Title: Rattus norvegicus Guanine nucleotide-binding protein G(I)/G(S)/G(T) subunit beta-2 (Gnb2) [P54313]

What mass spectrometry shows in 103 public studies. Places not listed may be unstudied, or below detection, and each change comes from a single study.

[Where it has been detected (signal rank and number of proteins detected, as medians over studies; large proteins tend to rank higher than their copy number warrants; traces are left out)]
  trigeminal ganglion  rank 51 of 4800 (1 study)
  spinal dorsal horn  rank 44 of 1700 (1 study)
  glomerulus  rank 110 of 6200 (1 study)
  neocortex  rank 85 of 3300 (1 study)
  cerebral cortex  rank 130 of 3900 (1 study)
  medial amygdala  rank 160 of 4500 (1 study)
  lung  rank 180 of 5100 (3 studies, 170 to 430)
  atrial cardiomyocytes  rank 190 of 4400 (1 study)
  brain  rank 170 of 3200 (9 studies, middle half 150 to 250)
  hippocampus  rank 180 of 3800 (10 studies, middle half 120 to 460)
  C6 cells  rank 120 of 1300 (1 study)
  cortical neurons  rank 220 of 3300 (2 studies, 190 to 250)
  spinal cord  rank 310 of 6200 (3 studies, 300 to 330)
  kidney tubules  rank 300 of 5900 (1 study)
  ovary  rank 200 of 2400 (1 study)
  submandibular gland  rank 290 of 4700 (1 study)
  frontal cortex  rank 330 of 5800 (2 studies, 310 to 350)
  NR8383 cells  rank 280 of 3700 (2 studies, 120 to 440)
  INS-1E cells  rank 410 of 6300 (2 studies, 390 to 430)
  nucleus accumbens  rank 420 of 5900 (2 studies, 85 to 750)
  cochlea  rank 260 of 2000 (1 study)
  INS-1 cells  rank 430 of 5000 (1 study)
  oligodendrocyte precursor cells  rank 360 of 3400 (1 study)
  bone marrow mesenchymal stromal cells  rank 540 of 7300 (1 study)
  spleen  rank 370 of 2600 (1 study)
  INS-1 832/13 cells  rank 420 of 3200 (1 study)
  biotube graft  rank 330 of 1600 (1 study)
  cardiac fibroblasts  rank 440 of 2800 (1 study)
  blood  rank 340 of 1400 (1 study)
  astrocytes  rank 430 of 2200 (2 studies, 350 to 510)
  colon  rank 390 of 1800 (1 study)
  retina  rank 220 of 520 (2 studies, 200 to 230)
  urine  rank 420 of 1900 (1 study)
  heart left ventricle  rank 600 of 3400 (3 studies, 460 to 760)
  kidney  rank 660 of 4000 (6 studies, 450 to 1100)
  heart ventricle  rank 490 of 2100 (1 study)
  NR8383 macrophages  rank 380 of 1300 (1 study)
  medial prefrontal cortex  rank 720 of 4500 (1 study)
  left atrium  rank 810 of 5600 (1 study)
  right atrium  rank 820 of 5700 (1 study)
  right ventricle  rank 850 of 5300 (1 study)
  left ventricle  rank 1000 of 5400 (1 study)
  R28 cells  rank 910 of 4200 (1 study)
  skeletal muscle  rank 800 of 2600 (2 studies, 610 to 990)
  cardiomyocyte-neuron co-culture  rank 810 of 2500 (1 study)
  PC12 cells  rank 990 of 3700 (2 studies, 730 to 1300)
  cardiomyocytes  rank 960 of 3500 (4 studies, 530 to 2500)
  testis  rank 890 of 3000 (4 studies, 560 to 1100)
  visual cortex  rank 730 of 1900 (1 study)
  plantaris muscle  rank 590 of 1100 (1 study)
  primary hepatocytes  rank 840 of 2200 (1 study)
  thymus  rank 1200 of 3800 (1 study)
  heart  rank 1300 of 4000 (11 studies, middle half 620 to 1400)
  liver  rank 1100 of 2700 (10 studies, middle half 1000 to 1100)
  cultured neuronal cells  rank 1600 of 6300 (1 study)
  lateral septum  rank 1400 of 3800 (1 study)
  primitive heart tube  rank 1900 of 7100 (1 study)
  muscle  rank 960 of 1400 (1 study)
  heart primordium  rank 2200 of 7200 (1 study)
  neurointermediate lobe of pituitary  rank 3100 of 7400 (2 studies, 3000 to 3200)

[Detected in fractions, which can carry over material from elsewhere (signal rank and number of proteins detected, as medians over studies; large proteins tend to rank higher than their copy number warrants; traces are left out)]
  striatum, membranes  rank 74 of 2400 (1 study)
  spermatids, manchette  rank 71 of 1700 (1 study)
  INS-1E cells, membranes  rank 230 of 9300 (1 study)
  INS-1E cells, nucleus  rank 270 of 9300 (1 study)
  cultured neuronal cells, culture medium  rank 150 of 2900 (1 study)
  frontal cortex, synaptosomes  rank 250 of 6700 (1 study)
  PC12 cells, culture medium  rank 110 of 1200 (1 study)
  cultured neurons, membranes  rank 180 of 2300 (1 study)
  forebrain, nucleus  rank 120 of 850 (1 study)
  hippocampus, synaptosomes  rank 220 of 2100 (1 study)
  brain, synaptic vesicles  rank 270 of 2300 (2 studies, 150 to 400)
  prefrontal cortex, synaptosomes  rank 250 of 1800 (1 study)
  L6 myoblasts, membranes  rank 540 of 6200 (1 study)
  liver, microsomes  rank 780 of 5400 (1 study)
  hippocampus, synaptoneurosomes  rank 670 of 3800 (1 study)

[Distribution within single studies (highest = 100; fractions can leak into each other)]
  brain 100, lung 30, kidney 16, spleen 13, down to liver 6
  lung 100, kidney 80, skeletal muscle 37, testis 36
  brain 100, kidney 32, testis 20, liver 15
  fractions of INS-1E cells: nucleus 100, membranes 68, whole 34, cytoplasm 4

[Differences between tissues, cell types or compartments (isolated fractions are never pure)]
  synaptic vesicle fraction vs synaptosome fraction [Rattus norvegicus brain]: 2-fold lower (n=3)
  brain vs liver [Rattus norvegicus]: 5.9-fold higher (n=3)
  cardiac fibroblasts vs cardiomyocytes [Rattus norvegicus]: 2.2-fold higher (n=3)
  cytoplasm vs total lysate [Rattus norvegicus INS-1E cells]: 9.9-fold lower (n=3)
  membrane fraction vs total lysate [Rattus norvegicus INS-1E cells]: 1.6-fold higher (n=3)
  nucleus vs total lysate [Rattus norvegicus INS-1E cells]: 2.8-fold higher (n=3)
  kidney vs liver [Rattus norvegicus]: 2-fold higher (n=3)
  tubules vs glomeruli, after ex vivo perifusion [Rattus norvegicus]: 2.1-fold lower (n=3)
  liver vs brain [Rattus norvegicus]: 19-fold lower (n=8, technical repeats)
  leg muscle vs kidney [Rattus norvegicus]: 2-fold lower (n=4)
  testis vs kidney [Rattus norvegicus]: 2.2-fold lower (n=4)